FAM124A – Protein FAM124A, Homo sapiens

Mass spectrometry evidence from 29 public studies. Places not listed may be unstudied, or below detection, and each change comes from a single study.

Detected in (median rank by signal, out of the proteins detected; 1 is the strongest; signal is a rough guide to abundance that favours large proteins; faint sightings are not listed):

* 2-cell embryo; no. 3000 of 6100 (1 study)
* induced pluripotent stem cells; no. 4000 of 7900 (10 studies, middle half 3800 to 4300)
* HAP1 cells; no. 4500 of 8000 (2 studies, 3600 to 5400)
* white matter; no. 4400 of 6900 (1 study)
* embryonic stem cells; no. 4500 of 7200 (3 studies, 4200 to 5800)
* MCF-7 cells; no. 4700 of 7400 (1 study)
* embryoid bodies; no. 5600 of 9500 (1 study)
* medulloblastoma; no. 5700 of 8200 (1 study)
* medulloblastoma tumor; no. 5800 of 8300 (1 study)
* D283 Med cells; no. 6300 of 9600 (1 study)

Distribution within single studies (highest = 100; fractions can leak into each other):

* HCC1187 cells 100, SK-BR-3 cells 56, HCC1569 cells 39, HCC1937 cells 35, down to MCF7 cells 25
* Kasumi-2 cells 100, A3 cells 95, REH cells 79, Jurkat cells 73, down to KARPAS-45 cells 28

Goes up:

* human induced pluripotent stem cells 201B7 vs human dermal fibroblasts HDF1388 in culture; iPSC 201B7 vs parental dermal fibroblasts: quantified only in iPSC (n=3)
* intact dorsal forebrain-enriched telencephalic organoids grown from human H9 embryonic stem cells; day 60 vs day 40: 1.4× (n=3)
* intact dorsal forebrain-enriched telencephalic organoids grown from human H9 embryonic stem cells; day 90 vs day 60: 2× (n=3)

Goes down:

* embryoid bodies differentiated from human hi12 iPSCs vs human hi12 induced pluripotent stem cells; embryoid bodies vs iPSCs: 4× (n=3)
* embryoid bodies differentiated from human H9 embryonic stem cells vs human H9 embryonic stem cells; embryoid body differentiation vs undifferentiated stem cells: 2.3× (n=3)
* embryoid bodies differentiated from human HS980 embryonic stem cells vs human HS980 embryonic stem cells; embryoid body differentiation vs undifferentiated stem cells: 2.5× (n=3)
* induced hepatocytes differentiated from human iPSCs in culture vs human induced pluripotent stem cells; induced hepatocytes vs iPSCs, both control: quantified only in iPSC control (n=5)
* human hiPSC-derived Ngn2-induced neurons vs human hiPSCs; Ngn2-induced neurons (18 days) vs hiPSCs: 10× (n=2)
* human iPSC-derived cells carrying doxycycline-inducible NGN2, cultured feeder-free; day 7 of neuronal induction vs undifferentiated iPSCs: 4.4× (n=3)
* human iPSC-derived cells carrying doxycycline-inducible NGN2, cultured feeder-free; day 14 of neuronal induction vs undifferentiated iPSCs: 4.7× (n=3)
* human iPSC-derived endothelial cells vs human induced pluripotent stem cells; iPSC-derived endothelial cells (day 21) vs undifferentiated iPSCs: quantified only in iPSC (n=3)
* human induced pluripotent stem cells differentiated into keratinocytes in culture; day 17 of differentiation vs day 0: quantified only in Day 0 (n=5)
* human KOLF2.1J iPSCs differentiated into neurons in culture; day 3 of neuronal differentiation vs undifferentiated iPSCs: 14× (n=5)
* human KOLF2.1J iPSCs differentiated into neurons in culture; day 7 of neuronal differentiation vs undifferentiated iPSCs: 17× (n=5)
* human KOLF2.1J iPSCs differentiated into neurons in culture; day 10 of neuronal differentiation vs undifferentiated iPSCs: 24× (n=5)
* human KOLF2.1J iPSCs differentiated into neurons in culture; day 21 of neuronal differentiation vs undifferentiated iPSCs: quantified only in day 0 (n=5)
* human Ff-I01 iPSCs differentiated into hepatocyte-like cells in 2D culture; day 4 of differentiation vs day 0 iPSCs: 1.7× (n=2)
* human Ff-I01 iPSCs differentiated into hepatocyte-like cells in 2D culture; day 7 of differentiation vs day 0 iPSCs: 2.4× (n=3)
* human Ff-I01 iPSCs differentiated into hepatocyte-like cells in 2D culture; day 9 of differentiation vs day 0 iPSCs: 2.7× (n=3)
* human Ff-I01 iPSCs differentiated into hepatocyte-like cells in 2D culture; day 11 of differentiation vs day 0 iPSCs: 6.2× (n=3); this study has 3 more such comparisons

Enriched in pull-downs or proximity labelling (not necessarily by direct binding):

* streptavidin pull-downs of biotinylated proteins from human HEK293 DPP9 knockout Flp-In T-REx cells; HA-miniTurboID-DPP9 pull-down vs DPP9 knockout cells without bait: quantified only in mTB-DPP9 bait (n=3)

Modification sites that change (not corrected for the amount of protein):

* S321 phosphorylation (Q86V42): human cardiac myocytes (HCM) in culture; 10% serum (10 min) vs untreated: 1.6× lower (n=4)
* S432 phosphorylation (Q86V42): human pluripotent stem cells differentiating into cerebral organoids; 8 days vs 0 min of differentiation: 1.7× lower (n=4)